**APZ42_019392 – Plexin domain-containing protein 1 in Daphnia magna**

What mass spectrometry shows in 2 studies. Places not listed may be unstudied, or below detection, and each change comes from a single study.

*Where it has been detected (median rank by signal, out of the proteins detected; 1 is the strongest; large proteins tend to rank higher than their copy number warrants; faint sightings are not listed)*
• whole body: no. 1800 of 4400 (1 study)
• gut: no. 2000 of 5000 (1 study)
• whole organism: no. 1500 of 2300 (1 study)